Mus musculus Aadat (Kynurenine/alpha-aminoadipate aminotransferase, mitochondrial) [Q9WVM8]

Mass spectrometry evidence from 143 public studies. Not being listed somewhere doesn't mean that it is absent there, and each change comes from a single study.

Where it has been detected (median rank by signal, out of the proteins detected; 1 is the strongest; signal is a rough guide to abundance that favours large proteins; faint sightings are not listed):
  kidney: rank 240 of 4800 (28 studies, middle half 58 to 280)
  kidney tubules: rank 330 of 6100 (2 studies, 250 to 410)
  urine: rank 220 of 1300 (2 studies, 180 to 250)
  kidney (Mus musculus with Mouse kidney parvovirus): rank 290 of 2100 (1 study)
  hepatocytes: rank 500 of 3600 (6 studies, 350 to 1100)
  liver: rank 710 of 4600 (92 studies, middle half 560 to 930)
  kidney cortex: rank 490 of 1700 (2 studies, 240 to 740)
  primary hepatocytes: rank 830 of 4900 (2 studies, 740 to 930)
  abscess interface (Mus musculus with Staphylococcus aureus): rank 600 of 2200 (1 study)
  glomerulus: rank 1200 of 4200 (5 studies, 440 to 2800)
  kidney abscess (Mus musculus with Staphylococcus aureus): rank 1400 of 2100 (1 study)
  spleen: rank 3100 of 8100 (2 studies, 760 to 5400)
  glomeruli: rank 4000 of 9700 (1 study)
  kidney glomerulus: rank 3900 of 8800 (1 study)

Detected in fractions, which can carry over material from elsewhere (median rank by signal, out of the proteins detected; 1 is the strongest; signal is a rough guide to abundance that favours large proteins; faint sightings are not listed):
  kidney, extracted fraction: rank 16 of 2300 (1 study)
  kidney tubular epithelial cells, mitochondria: rank 39 of 1400 (1 study)
  kidney, mitochondria: rank 72 of 1100 (2 studies, 26 to 120)
  kidney, nuclear extract: rank 300 of 7200 (1 study)
  liver, extracellular vesicles: rank 200 of 1400 (1 study)
  liver, mitochondria: rank 250 of 1800 (8 studies, middle half 180 to 330)
  primary hepatocytes, insoluble fraction: rank 540 of 2200 (1 study)
  primary hepatocytes, culture medium: rank 670 of 2900 (1 study)
  liver, cytoplasm: rank 1100 of 6600 (1 study)
  liver, membranes: rank 880 of 3500 (1 study)

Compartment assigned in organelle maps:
  mitochondrion: liver

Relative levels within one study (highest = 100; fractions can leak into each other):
  kidney mitochondria 100, liver mitochondria 59, heart mitochondria 13, brown adipose tissue mitochondria 7
  kidney 100, liver 39, brain 6
  kidney 100
  kidney 100, liver 47, brain 9
  kidney 100, liver 61

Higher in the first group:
  kidney of C57BL/6J mice; 4 weeks vs 1 week of age: 3.1x (n=10)
  liver of male C57BL/6 mice; NPLC0393 vs no NPLC0393, both with CCl4: 1.5x (n=3)
  liver tissue of adult male C57BL/6N mice on a high-fat diet; IMT vs vehicle, both on a high-fat diet: 2x (n=3)
  primary hepatocytes isolated from liver of adult male C57BL/6NTac mice and 2D-cultured vs liver of adult male C57BL/6NTac mice; 24 h 2D culture of primary hepatocytes vs whole liver: 1.9x (n=8)

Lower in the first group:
  brain of C57BL/6J mice; 4 weeks vs 1 week of age: 2.7x (n=9)
  kidney of adult mice; unilateral ureteral obstruction vs sham operation: 37x (n=5)
  kidney of adult mice; high-fat diet vs standard diet, in wild-type mice: 1.9x (n=4)
  kidney of mice with hepatocyte-specific Uox deletion and control mice; liver-specific Uox knockout vs control: 6x (n=6)
  mitochondria isolated from liver of adult C3H/HeJ mice; DEN-induced tumor vs saline-treated liver: 2.2x (n=8)
  mitochondria isolated from liver of adult C3H/HeJ mice; DEN-induced tumor vs nontumor tissue of DEN-treated mice: 3.8x (n=9)
  liver of C57BL/6N-background mice; Apc/Smad4 intestinal cancer cachexia vs wild-type littermates, females: 1.6x (n=2)
  liver of C57BL/6N-background mice; Apc/Smad4 intestinal cancer cachexia vs wild-type littermates, males: 2x (n=2)
  liver of BALB/c nude mice; SEKI melanoma xenograft cachexia vs tumour-free controls, females: 1.5x (n=2)
  liver of BALB/c nude mice; SEKI melanoma xenograft cachexia vs tumour-free controls, males: 1.7x (n=2)
  liver of male C57BL/6 mice; CCl4 vs olive oil control: 2.2x (n=3)
  liver of LAP-tTA/tetO-MYC mice; MYC-driven hepatocellular carcinoma (MYC on) vs normal liver (MYC off): 2.3x (n=9)
  liver of mice; advanced NASH (fibrotic) vs normal: 1.8x (n=8)
  liver of Ldlr-deficient mice; high-fat diet vs regular chow diet, 6 months: 2.7x (n=6)
  liver of mice; liver-specific Lonp1 knockout vs wild type: 1.7x (n=3)
  cytoplasmic fraction of livers from 3-month-old C57BL/6 mice; hepatocyte-specific Atg7 knockout vs control: 2.2x
  liver of adult male CD2F1 mice; C26 tumour-bearing cachexia vs PBS control, both vehicle-treated: 1.5x (n=4)
  liver of adult male mice; fast food-mimicking diet vs low-fat diet, both at 22 °C for 24 weeks: 1.6x (n=6)
  spleen of C57BL/6J mice; 8 weeks vs 4 weeks of age: 1.8x (n=10)

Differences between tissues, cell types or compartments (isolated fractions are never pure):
  Mus musculus mitochondria; heart vs brown adipose tissue: 1.8x higher (n=5)
  Mus musculus; heart vs skeletal muscle: 1.3x higher (n=4)
  Mus musculus; kidney vs brain: 17x higher (n=2)
  Mus musculus; kidney vs brain: 11x higher (n=2)
  Mus musculus nuclear extract; kidney vs liver, ZT4: 13x higher (n=3)
  Mus musculus nuclear extract; kidney vs liver, ZT7: 6.4x higher (n=3)
  Mus musculus nuclear extract; kidney vs liver, ZT10: 15x higher (n=3)
  Mus musculus; abscess vs cortex, 4 days post infection: 3.3x lower (n=3)
  Mus musculus mitochondria; liver vs heart: 4.7x higher (n=5)
  Mus musculus; liver vs brain: 6.6x higher (n=2)
  Mus musculus liver; pericentric heterochromatin vs whole nuclei, liver: quantified only in liver nuclei (n=3)
  Mus musculus; liver vs brain: 5x higher (n=2)
  Mus musculus; lung vs kidney: quantified only in kidney (n=3)
  Mus musculus nuclear extract; lung vs liver, ZT7: quantified only in Liver ZT7 (n=3)
  Mus musculus nuclear extract; lung vs liver, ZT10: quantified only in Liver ZT10 (n=3)